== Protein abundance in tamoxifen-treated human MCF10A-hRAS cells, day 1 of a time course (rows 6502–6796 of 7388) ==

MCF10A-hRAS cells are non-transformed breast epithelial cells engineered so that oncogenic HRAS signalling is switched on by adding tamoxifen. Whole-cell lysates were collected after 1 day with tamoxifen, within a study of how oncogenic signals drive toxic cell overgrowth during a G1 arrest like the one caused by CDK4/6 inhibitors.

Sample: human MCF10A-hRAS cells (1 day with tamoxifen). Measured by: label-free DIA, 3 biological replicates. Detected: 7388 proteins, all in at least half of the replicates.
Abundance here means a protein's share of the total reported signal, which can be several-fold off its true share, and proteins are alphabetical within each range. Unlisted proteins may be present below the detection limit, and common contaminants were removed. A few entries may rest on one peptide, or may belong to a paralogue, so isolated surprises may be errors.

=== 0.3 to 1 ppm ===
{"Gene name": "ABCA2", "Protein name": "ATP-binding cassette sub-family A member 2"}
{"Gene name": "ABCA3", "Protein name": "Phospholipid-transporting ATPase ABCA3"}
{"Gene name": "ABHD17B", "Protein name": "Alpha/beta hydrolase domain-containing protein 17B"}
{"Gene name": "ACBD7", "Protein name": "Acyl-CoA-binding domain-containing protein 7"}
{"Gene name": "ACSS3", "Protein name": "Acyl-CoA synthetase short-chain family member 3, mitochondrial"}
{"Gene name": "ACTN3", "Protein name": "Alpha-actinin-3"}
{"Gene name": "ADAT3", "Protein name": "Probable inactive tRNA-specific adenosine deaminase-like protein 3"}
{"Gene name": "ADCK5", "Protein name": "Uncharacterized aarF domain-containing protein kinase 5"}
{"Gene name": "AKR7A3", "Protein name": "Aldo-keto reductase family 7 member A3"}
{"Gene name": "AKT3", "Protein name": "RAC-gamma serine/threonine-protein kinase"}
{"Gene name": "ALG10/ALG10B", "Protein name": "Dol-P-Glc:Glc(2)Man(9)GlcNAc(2)-PP-Dol alpha-1,2-glucosyltransferase"}
{"Gene name": "AMACR", "Protein name": "Alpha-methylacyl-CoA racemase"}
{"Gene name": "ANKMY2", "Protein name": "Ankyrin repeat and MYND domain-containing protein 2"}
{"Gene name": "ANKRD13D", "Protein name": "Ankyrin repeat domain-containing protein 13D"}
{"Gene name": "ANKRD22", "Protein name": "Ankyrin repeat domain-containing protein 22"}
{"Gene name": "ANKRD31", "Protein name": "Ankyrin repeat domain-containing protein 31"}
{"Gene name": "ANKRD46", "Protein name": "Ankyrin repeat domain-containing protein 46"}
{"Gene name": "ANKRD54", "Protein name": "Ankyrin repeat domain-containing protein 54"}
{"Gene name": "ANTKMT", "Protein name": "Adenine nucleotide translocase lysine N-methyltransferase"}
{"Gene name": "ARFRP1", "Protein name": "ADP-ribosylation factor-related protein 1"}
{"Gene name": "ARHGAP21", "Protein name": "Rho GTPase-activating protein 21"}
{"Gene name": "ARHGEF17", "Protein name": "Rho guanine nucleotide exchange factor 17"}
{"Gene name": "ARHGEF37", "Protein name": "Rho guanine nucleotide exchange factor 37"}
{"Gene name": "ARID4B", "Protein name": "AT-rich interactive domain-containing protein 4B"}
{"Gene name": "ARLN", "Protein name": "Sarcoplasmic/endoplasmic reticulum calcium ATPase regulator ARLN"}
{"Gene name": "ARRB2", "Protein name": "Beta-arrestin-2"}
{"Gene name": "ATG4C", "Protein name": "Cysteine protease ATG4C"}
{"Gene name": "ATP5MC1/ATP5MC3/ATP5MC2", "Protein name": "ATP synthase F(0) complex subunit C1, mitochondrial"}
{"Gene name": "B4GALT3", "Protein name": "Beta-1,4-galactosyltransferase 3"}
{"Gene name": "BICDL2", "Protein name": "BICD family-like cargo adapter 2"}
{"Gene name": "BLTP3B", "Protein name": "Bridge-like lipid transfer protein family member 3B"}
{"Gene name": "BMAL1", "Protein name": "Basic helix-loop-helix ARNT-like protein 1"}
{"Gene name": "BMPR2", "Protein name": "Bone morphogenetic protein receptor type-2"}
{"Gene name": "BNIP3", "Protein name": "BCL2/adenovirus E1B 19 kDa protein-interacting protein 3"}
{"Gene name": "BRD9", "Protein name": "Bromodomain-containing protein 9"}
{"Gene name": "C11orf54", "Protein name": "Ester hydrolase C11orf54"}
{"Gene name": "C1QTNF3", "Protein name": "Complement C1q tumor necrosis factor-related protein 3"}
{"Gene name": "C2CD2", "Protein name": "C2 domain-containing protein 2"}
{"Gene name": "C6orf136", "Protein name": "Uncharacterized protein C6orf136"}
{"Gene name": "C6orf47", "Protein name": "Uncharacterized protein C6orf47"}
{"Gene name": "CABLES1", "Protein name": "CDK5 and ABL1 enzyme substrate 1"}
{"Gene name": "CAMKMT", "Protein name": "Calmodulin-lysine N-methyltransferase"}
{"Gene name": "CASC3", "Protein name": "Protein CASC3"}
{"Gene name": "CCDC91", "Protein name": "Coiled-coil domain-containing protein 91"}
{"Gene name": "CCNT2", "Protein name": "Cyclin-T2"}
{"Gene name": "CD82", "Protein name": "CD82 antigen"}
{"Gene name": "CENPS", "Protein name": "Centromere protein S"}
{"Gene name": "CEP44", "Protein name": "Centrosomal protein of 44 kDa"}
{"Gene name": "CEP55", "Protein name": "Centrosomal protein of 55 kDa"}
{"Gene name": "CEP63", "Protein name": "Centrosomal protein of 63 kDa"}
{"Gene name": "CHD6", "Protein name": "Chromodomain-helicase-DNA-binding protein 6"}
{"Gene name": "CHEK2", "Protein name": "Serine/threonine-protein kinase Chk2"}
{"Gene name": "CHKA", "Protein name": "Choline kinase alpha"}
{"Gene name": "CHST12", "Protein name": "Carbohydrate sulfotransferase 12"}
{"Gene name": "CKAP2", "Protein name": "Cytoskeleton-associated protein 2"}
{"Gene name": "CLDN3", "Protein name": "Claudin-3"}
{"Gene name": "CLIC6", "Protein name": "Chloride intracellular channel protein 6"}
{"Gene name": "CMTM4", "Protein name": "CKLF-like MARVEL transmembrane domain-containing protein 4"}
{"Gene name": "COA1", "Protein name": "Cytochrome c oxidase assembly factor 1 homolog"}
{"Gene name": "COPS9", "Protein name": "COP9 signalosome complex subunit 9"}
{"Gene name": "CORO2A", "Protein name": "Coronin-2A"}
{"Gene name": "COX10", "Protein name": "Protoheme IX farnesyltransferase, mitochondrial"}
{"Gene name": "COX8A", "Protein name": "Cytochrome c oxidase subunit 8A, mitochondrial"}
{"Gene name": "CRMP1", "Protein name": "Dihydropyrimidinase-related protein 1"}
{"Gene name": "CTIF", "Protein name": "CBP80/20-dependent translation initiation factor"}
{"Gene name": "CYP4F11", "Protein name": "Cytochrome P450 4F11"}
{"Gene name": "DAPP1", "Protein name": "Dual adapter for phosphotyrosine and 3-phosphotyrosine and 3-phosphoinositide"}
{"Gene name": "DCAF10", "Protein name": "DDB1- and CUL4-associated factor 10"}
{"Gene name": "DCAF11", "Protein name": "DDB1- and CUL4-associated factor 11"}
{"Gene name": "DENND3", "Protein name": "DENN domain-containing protein 3"}
{"Gene name": "DGKQ", "Protein name": "Diacylglycerol kinase theta"}
{"Gene name": "DHDDS", "Protein name": "Dehydrodolichyl diphosphate synthase complex subunit DHDDS"}
{"Gene name": "DNAJC25-GNG10", "Protein name": "Guanine nucleotide-binding protein subunit gamma"}
{"Gene name": "DUSP22", "Protein name": "Dual specificity protein phosphatase 22"}
{"Gene name": "DUSP9", "Protein name": "Dual specificity protein phosphatase 9"}
{"Gene name": "DXO", "Protein name": "Decapping and exoribonuclease protein"}
{"Gene name": "DYNC2H1", "Protein name": "Cytoplasmic dynein 2 heavy chain 1"}
{"Gene name": "DYNC2I2", "Protein name": "Cytoplasmic dynein 2 intermediate chain 2"}
{"Gene name": "ECT2", "Protein name": "Protein ECT2"}
{"Gene name": "EFEMP1", "Protein name": "EGF-containing fibulin-like extracellular matrix protein 1"}
{"Gene name": "ENGASE", "Protein name": "Cytosolic endo-beta-N-acetylglucosaminidase"}
{"Gene name": "EPM2A", "Protein name": "Laforin, isoform 9"}
{"Gene name": "ERCC1", "Protein name": "DNA excision repair protein ERCC-1"}
{"Gene name": "ESPN", "Protein name": "Espin"}
{"Gene name": "EXT1", "Protein name": "Exostosin-1"}
{"Gene name": "EZH2", "Protein name": "Histone-lysine N-methyltransferase EZH2"}
{"Gene name": "FAM117B", "Protein name": "Protein FAM117B"}
{"Gene name": "FAM120C", "Protein name": "Constitutive coactivator of PPAR-gamma-like protein 2"}
{"Gene name": "FAM168A", "Protein name": "Protein FAM168A"}
{"Gene name": "FAM241B", "Protein name": "Protein FAM241B"}
{"Gene name": "FANCL", "Protein name": "E3 ubiquitin-protein ligase FANCL"}
{"Gene name": "FARP2", "Protein name": "FERM, ARHGEF and pleckstrin domain-containing protein 2"}
{"Gene name": "FBXL15", "Protein name": "F-box/LRR-repeat protein 15"}
{"Gene name": "FBXL19", "Protein name": "F-box/LRR-repeat protein 19"}
{"Gene name": "FBXO28", "Protein name": "F-box only protein 28"}
{"Gene name": "FBXO45", "Protein name": "F-box/SPRY domain-containing protein 1"}
{"Gene name": "FBXW8", "Protein name": "F-box/WD repeat-containing protein 8"}
{"Gene name": "FDX2", "Protein name": "Ferredoxin-2, mitochondrial"}
{"Gene name": "FEM1B", "Protein name": "Protein fem-1 homolog B"}
{"Gene name": "FEZ2", "Protein name": "Fasciculation and elongation protein zeta-2"}
{"Gene name": "FHIP1B", "Protein name": "FHF complex subunit HOOK-interacting protein 1B"}
{"Gene name": "FYB1", "Protein name": "FYN-binding protein 1"}
{"Gene name": "GAS2L1", "Protein name": "GAS2-like protein 1"}
{"Gene name": "GATA3", "Protein name": "Trans-acting T-cell-specific transcription factor GATA-3"}
{"Gene name": "GBP3", "Protein name": "Guanylate-binding protein 3"}
{"Gene name": "GLCE", "Protein name": "D-glucuronyl C5-epimerase"}
{"Gene name": "GMEB1", "Protein name": "Glucocorticoid modulatory element-binding protein 1"}
{"Gene name": "GPRC5C", "Protein name": "G-protein coupled receptor family C group 5 member C"}
{"Gene name": "GRK6", "Protein name": "G protein-coupled receptor kinase 6"}
{"Gene name": "HDGFL3", "Protein name": "Hepatoma-derived growth factor-related protein 3"}
{"Gene name": "HERC2P3", "Protein name": "Putative HERC2-like protein 3"}
{"Gene name": "HMSD", "Protein name": "Serpin-like protein HMSD"}
{"Gene name": "HNMT", "Protein name": "Histamine N-methyltransferase"}
{"Gene name": "INPP5A", "Protein name": "Inositol polyphosphate-5-phosphatase A"}
{"Gene name": "INTS15", "Protein name": "Integrator complex subunit 15"}
{"Gene name": "IQSEC2", "Protein name": "IQ motif and SEC7 domain-containing protein 2"}
{"Gene name": "JMJD4", "Protein name": "2-oxoglutarate and iron-dependent oxygenase JMJD4"}
{"Gene name": "KBTBD2", "Protein name": "Kelch repeat and BTB domain-containing protein 2"}
{"Gene name": "KCTD3", "Protein name": "BTB/POZ domain-containing protein KCTD3"}
{"Gene name": "KCTD5", "Protein name": "BTB/POZ domain-containing protein KCTD5"}
{"Gene name": "KDELR1", "Protein name": "ER lumen protein-retaining receptor 1"}
{"Gene name": "KDELR3", "Protein name": "ER lumen protein-retaining receptor 3"}
{"Gene name": "KDM1B", "Protein name": "Lysine-specific histone demethylase 2"}
{"Gene name": "KDM4A", "Protein name": "Lysine-specific demethylase 4A"}
{"Gene name": "KIAA0930", "Protein name": "Uncharacterized protein KIAA0930"}
{"Gene name": "KIFC1", "Protein name": "Kinesin-like protein KIFC1"}
{"Gene name": "KLF13", "Protein name": "Krueppel-like factor 13"}
{"Gene name": "KLHL36", "Protein name": "Kelch-like protein 36"}
{"Gene name": "KMT2D", "Protein name": "Histone-lysine N-methyltransferase 2D"}
{"Gene name": "KRIT1", "Protein name": "Krev interaction trapped protein 1"}
{"Gene name": "KYAT1", "Protein name": "Kynurenine--oxoglutarate transaminase 1"}
{"Gene name": "LENG1", "Protein name": "Leukocyte receptor cluster member 1"}
{"Gene name": "LIN54", "Protein name": "Protein lin-54 homolog"}
{"Gene name": "LMBR1", "Protein name": "Limb region 1 protein homolog"}
{"Gene name": "LYZ", "Protein name": "Lysozyme C"}
{"Gene name": "MAML1", "Protein name": "Mastermind-like protein 1"}
{"Gene name": "MANSC1", "Protein name": "MANSC domain-containing protein 1"}
{"Gene name": "MAP1B", "Protein name": "Microtubule-associated protein 1B"}
{"Gene name": "MAPDA", "Protein name": "N6-Methyl-AMP deaminase"}
{"Gene name": "MAU2", "Protein name": "MAU2 chromatid cohesion factor homolog"}
{"Gene name": "MBD4", "Protein name": "Methyl-CpG-binding domain protein 4"}
{"Gene name": "MECOM", "Protein name": "Histone-lysine N-methyltransferase MECOM"}
{"Gene name": "MEN1", "Protein name": "Menin"}
{"Gene name": "MFAP3", "Protein name": "Microfibril-associated glycoprotein 3"}
{"Gene name": "MIGA1", "Protein name": "Mitoguardin 1"}
{"Gene name": "MINDY1", "Protein name": "Ubiquitin carboxyl-terminal hydrolase MINDY-1"}
{"Gene name": "MITD1", "Protein name": "MIT domain-containing protein 1"}
{"Gene name": "MSL1", "Protein name": "Male-specific lethal 1 homolog"}
{"Gene name": "MTCL2", "Protein name": "Microtubule cross-linking factor 2"}
{"Gene name": "MTMR10", "Protein name": "Myotubularin-related protein 10"}
{"Gene name": "MYO10", "Protein name": "Unconventional myosin-X"}
{"Gene name": "MZT2A", "Protein name": "Mitotic-spindle organizing protein 2A"}
{"Gene name": "NACC2", "Protein name": "Nucleus accumbens-associated protein 2"}
{"Gene name": "NAPB", "Protein name": "Beta-soluble NSF attachment protein"}
{"Gene name": "NCAPH2", "Protein name": "Condensin-2 complex subunit H2"}
{"Gene name": "NDC80", "Protein name": "Kinetochore protein NDC80 homolog"}
{"Gene name": "NDEL1", "Protein name": "Nuclear distribution protein nudE-like 1"}
{"Gene name": "NDFIP2", "Protein name": "NEDD4 family-interacting protein 2"}
{"Gene name": "NEMP1", "Protein name": "Nuclear envelope integral membrane protein 1"}
{"Gene name": "NFKBIA", "Protein name": "NF-kappa-B inhibitor alpha"}
{"Gene name": "NFRKB", "Protein name": "Nuclear factor related to kappa-B-binding protein"}
{"Gene name": "NGRN", "Protein name": "Neugrin"}
{"Gene name": "NMI", "Protein name": "N-myc-interactor"}
{"Gene name": "NPDC1", "Protein name": "Neural proliferation differentiation and control protein 1"}
{"Gene name": "NRDE2", "Protein name": "Nuclear exosome regulator NRDE2"}
{"Gene name": "NSMCE3", "Protein name": "Non-structural maintenance of chromosomes element 3 homolog"}
{"Gene name": "NUDT18", "Protein name": "8-oxo-dGDP phosphatase NUDT18"}
{"Gene name": "NUDT8", "Protein name": "Mitochondrial coenzyme A diphosphatase NUDT8"}
{"Gene name": "NUMA1", "Protein name": "Nuclear mitotic apparatus protein 1"}
{"Gene name": "NUS1", "Protein name": "Dehydrodolichyl diphosphate synthase complex subunit NUS1"}
{"Gene name": "OCC1", "Protein name": "Overexpressed in colon carcinoma 1 protein"}
{"Gene name": "OGFRL1", "Protein name": "Opioid growth factor receptor-like protein 1"}
{"Gene name": "OLAH", "Protein name": "S-acyl fatty acid synthase thioesterase, medium chain"}
{"Gene name": "ORAI1", "Protein name": "Calcium release-activated calcium channel protein 1"}
{"Gene name": "OXLD1", "Protein name": "Oxidoreductase-like domain-containing protein 1"}
{"Gene name": "P3H4", "Protein name": "Endoplasmic reticulum protein SC65"}
{"Gene name": "P4HTM", "Protein name": "Transmembrane prolyl 4-hydroxylase"}
{"Gene name": "PABIR2", "Protein name": "PABIR family member 2"}
{"Gene name": "PARP9", "Protein name": "Protein mono-ADP-ribosyltransferase PARP9"}
{"Gene name": "PAXIP1", "Protein name": "PAX-interacting protein 1"}
{"Gene name": "PBLD", "Protein name": "Phenazine biosynthesis-like domain-containing protein"}
{"Gene name": "PEG10", "Protein name": "Retrotransposon-derived protein PEG10"}
{"Gene name": "PFN3", "Protein name": "Profilin-3"}
{"Gene name": "PGM5", "Protein name": "Phosphoglucomutase-like protein 5"}
{"Gene name": "PHF10", "Protein name": "PHD finger protein 10"}
{"Gene name": "PHF3", "Protein name": "PHD finger protein 3"}
{"Gene name": "PHYH", "Protein name": "Phytanoyl-CoA dioxygenase, peroxisomal"}
{"Gene name": "PIGN", "Protein name": "GPI ethanolamine phosphate transferase 1"}
{"Gene name": "PIGQ", "Protein name": "Phosphatidylinositol N-acetylglucosaminyltransferase subunit Q"}
{"Gene name": "PIKFYVE", "Protein name": "1-phosphatidylinositol 3-phosphate 5-kinase"}
{"Gene name": "PJA2", "Protein name": "E3 ubiquitin-protein ligase Praja-2"}
{"Gene name": "PLXNA2", "Protein name": "Plexin-A2"}
{"Gene name": "PLXNA3", "Protein name": "Plexin-A3"}
{"Gene name": "PLXNB1", "Protein name": "Plexin-B1"}
{"Gene name": "PMS1", "Protein name": "PMS1 protein homolog 1"}
{"Gene name": "POLR3H", "Protein name": "DNA-directed RNA polymerase III subunit RPC8"}
{"Gene name": "PPIP5K1", "Protein name": "Inositol hexakisphosphate and diphosphoinositol-pentakisphosphate kinase 1"}
{"Gene name": "PPP1R16A", "Protein name": "Protein phosphatase 1 regulatory subunit 16A"}
{"Gene name": "PPP1R37", "Protein name": "Protein phosphatase 1 regulatory subunit 37"}
{"Gene name": "PPT2", "Protein name": "HCG1999928, isoform CRA_a"}
{"Gene name": "PTAR1", "Protein name": "Protein prenyltransferase alpha subunit repeat-containing protein 1"}
{"Gene name": "PTOV1", "Protein name": "Prostate tumor-overexpressed gene 1 protein"}
{"Gene name": "PTPN14", "Protein name": "Tyrosine-protein phosphatase non-receptor type 14"}
{"Gene name": "PUS3", "Protein name": "tRNA pseudouridine(38/39) synthase"}
{"Gene name": "PUSL1", "Protein name": "tRNA pseudouridine synthase-like 1"}
{"Gene name": "PWWP2B", "Protein name": "PWWP domain-containing protein 2B"}
{"Gene name": "QSER1", "Protein name": "Glutamine and serine-rich protein 1"}
{"Gene name": "RASSF8", "Protein name": "Ras association domain-containing protein 8"}
{"Gene name": "RBM23", "Protein name": "Probable RNA-binding protein 23"}
{"Gene name": "RBMX2", "Protein name": "RNA-binding motif protein, X-linked 2"}
{"Gene name": "RCE1", "Protein name": "CAAX prenyl protease 2"}
{"Gene name": "RCHY1", "Protein name": "RING finger and CHY zinc finger domain-containing protein 1"}
{"Gene name": "RDH10", "Protein name": "Retinol dehydrogenase 10"}
{"Gene name": "RNF146", "Protein name": "E3 ubiquitin-protein ligase RNF146"}
{"Gene name": "RPUSD1", "Protein name": "RNA pseudouridylate synthase domain-containing protein 1"}
{"Gene name": "RSBN1L", "Protein name": "Lysine-specific demethylase RSBN1L"}
{"Gene name": "RSRC1", "Protein name": "Serine/Arginine-related protein 53"}
{"Gene name": "S100A1", "Protein name": "Protein S100-A1"}
{"Gene name": "SAMD8", "Protein name": "Sphingomyelin synthase-related protein 1"}
{"Gene name": "SDHD", "Protein name": "Succinate dehydrogenase [ubiquinone] cytochrome b small subunit, mitochondrial"}
{"Gene name": "SELENOW", "Protein name": "Selenoprotein W"}
{"Gene name": "SESTD1", "Protein name": "SEC14 domain and spectrin repeat-containing protein 1"}
{"Gene name": "SFT2D2", "Protein name": "Vesicle transport protein SFT2B"}
{"Gene name": "SHB", "Protein name": "SH2 domain-containing adapter protein B"}
{"Gene name": "SIN3B", "Protein name": "Paired amphipathic helix protein Sin3b"}
{"Gene name": "SLC16A7", "Protein name": "Monocarboxylate transporter 2"}
{"Gene name": "SLC18B1", "Protein name": "MFS-type transporter SLC18B1"}
{"Gene name": "SLC25A26", "Protein name": "Mitochondrial S-adenosylmethionine carrier protein"}
{"Gene name": "SLC25A29", "Protein name": "Mitochondrial basic amino acids transporter"}
{"Gene name": "SLC25A44", "Protein name": "Solute carrier family 25 member 44"}
{"Gene name": "SLC2A6", "Protein name": "Solute carrier family 2, facilitated glucose transporter member 6"}
{"Gene name": "SLC35D1", "Protein name": "Nucleotide sugar transporter SLC35D1"}
{"Gene name": "SLC7A6OS", "Protein name": "Probable RNA polymerase II nuclear localization protein SLC7A6OS"}
{"Gene name": "SNAPC4", "Protein name": "snRNA-activating protein complex subunit 4"}
{"Gene name": "SOX15", "Protein name": "Transcription factor SOX-15"}
{"Gene name": "SOX9/SOX10/SOX8", "Protein name": "Transcription factor SOX-9"}
{"Gene name": "SPAG5", "Protein name": "Sperm-associated antigen 5"}
{"Gene name": "SSBP4", "Protein name": "Single-stranded DNA-binding protein 4"}
{"Gene name": "STIM2", "Protein name": "Stromal interaction molecule 2"}
{"Gene name": "STON2", "Protein name": "Stonin-2"}
{"Gene name": "STRADA", "Protein name": "STE20-related kinase adapter protein alpha"}
{"Gene name": "SUPT3H", "Protein name": "Transcription initiation protein SPT3 homolog"}
{"Gene name": "SYNJ2", "Protein name": "Synaptojanin-2"}
{"Gene name": "SYNJ2BP", "Protein name": "Synaptojanin-2-binding protein"}
{"Gene name": "TADA1", "Protein name": "Transcriptional adapter 1"}
{"Gene name": "TAF12", "Protein name": "Transcription initiation factor TFIID subunit 12"}
{"Gene name": "TAF2", "Protein name": "Transcription initiation factor TFIID subunit 2"}
{"Gene name": "TASP1", "Protein name": "Threonine aspartase 1"}
{"Gene name": "TCEAL1", "Protein name": "Transcription elongation factor A protein-like 1"}
{"Gene name": "TENT2", "Protein name": "Poly(A) RNA polymerase GLD2"}
{"Gene name": "TFDP3", "Protein name": "Transcription factor Dp family member 3"}
{"Gene name": "THAP12", "Protein name": "52 kDa repressor of the inhibitor of the protein kinase"}
{"Gene name": "THBD", "Protein name": "Thrombomodulin"}
{"Gene name": "TMCO6", "Protein name": "Transmembrane and coiled-coil domain-containing protein 6"}
{"Gene name": "TMEM120A", "Protein name": "Transmembrane protein 120A"}
{"Gene name": "TMEM238", "Protein name": "Transmembrane protein 238"}
{"Gene name": "TMEM260", "Protein name": "Protein O-mannosyl-transferase TMEM260"}
{"Gene name": "TMEM9", "Protein name": "Proton-transporting V-type ATPase complex assembly regulator TMEM9"}
{"Gene name": "TMOD2", "Protein name": "Tropomodulin-2"}
{"Gene name": "TMPPE", "Protein name": "Transmembrane protein with metallophosphoesterase domain"}
{"Gene name": "TMUB2", "Protein name": "Transmembrane and ubiquitin-like domain-containing protein 2"}
{"Gene name": "TRAPPC14", "Protein name": "Trafficking protein particle complex subunit 14"}
{"Gene name": "TRMT2B", "Protein name": "tRNA (uracil-5-)-methyltransferase homolog B"}
{"Gene name": "TSC1", "Protein name": "Hamartin"}
{"Gene name": "TTC13", "Protein name": "Tetratricopeptide repeat protein 13"}
{"Gene name": "TTC33", "Protein name": "Tetratricopeptide repeat protein 33"}
{"Gene name": "TTC7A", "Protein name": "Tetratricopeptide repeat protein 7A"}
{"Gene name": "TYMS", "Protein name": "Thymidylate synthase"}
{"Gene name": "UBE2V1", "Protein name": "Ubiquitin-conjugating enzyme E2 variant 1"}
{"Gene name": "UGT8", "Protein name": "2-hydroxyacylsphingosine 1-beta-galactosyltransferase"}
{"Gene name": "UPP2", "Protein name": "Uridine phosphorylase 2"}
{"Gene name": "UQCC5", "Protein name": "Ubiquinol-cytochrome c reductase complex assembly factor 5"}
{"Gene name": "WDR24", "Protein name": "GATOR2 complex protein WDR24"}
{"Gene name": "XPA", "Protein name": "DNA repair protein complementing XP-A cells"}
{"Gene name": "YEATS2", "Protein name": "YEATS domain-containing protein 2"}
{"Gene name": "YPEL5", "Protein name": "Protein yippee-like 5"}
{"Gene name": "ZBTB21", "Protein name": "Zinc finger and BTB domain-containing protein 21"}
{"Gene name": "ZC3H12C", "Protein name": "Probable ribonuclease ZC3H12C"}
{"Gene name": "ZCCHC10", "Protein name": "Zinc finger CCHC domain-containing protein 10"}
{"Gene name": "ZCCHC3", "Protein name": "Zinc finger CCHC domain-containing protein 3"}
{"Gene name": "ZDHHC21", "Protein name": "Palmitoyltransferase ZDHHC21"}
{"Gene name": "ZER1", "Protein name": "Protein zer-1 homolog"}
{"Gene name": "ZFAND6", "Protein name": "AN1-type zinc finger protein 6"}
{"Gene name": "ZFHX3", "Protein name": "Zinc finger homeobox protein 3"}
{"Gene name": "ZHX2", "Protein name": "Zinc fingers and homeoboxes protein 2"}
{"Gene name": "ZMYM1", "Protein name": "Zinc finger MYM-type protein 1"}
{"Gene name": "ZNF131", "Protein name": "Zinc finger protein 131"}
{"Gene name": "ZNF143", "Protein name": "Zinc finger protein 143"}
{"Gene name": "ZNF385A", "Protein name": "Zinc finger protein 385A"}
{"Gene name": "ZNF385B", "Protein name": "Zinc finger protein 385B"}
{"Gene name": "ZNF428", "Protein name": "Zinc finger protein 428"}
{"Gene name": "ZNF511", "Protein name": "Zinc finger protein 511"}
{"Gene name": "ZNF525/ZNF813", "Protein name": "Zinc finger protein 525"}
{"Gene name": "ZNF579", "Protein name": "Zinc finger protein 579"}
{"Gene name": "ZNF99", "Protein name": "Zinc finger protein 99"}